Title: EDC4 enhancer of mRNA decapping 4, Equus caballus [ENSECAP00000009160]

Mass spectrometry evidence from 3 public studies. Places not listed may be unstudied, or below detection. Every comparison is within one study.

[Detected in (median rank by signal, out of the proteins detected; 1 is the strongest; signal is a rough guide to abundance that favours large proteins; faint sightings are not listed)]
right atrium [#2200 of 4800 (1 study)]
myofibroblasts [#2000 of 3200 (1 study)]
left ventricle [#2400 of 4500 (1 study)]
left atrium [#2400 of 4500 (1 study)]
right ventricle [#2400 of 4600 (1 study)]
superficial digital flexor tendon [#3100 of 4600 (1 study)]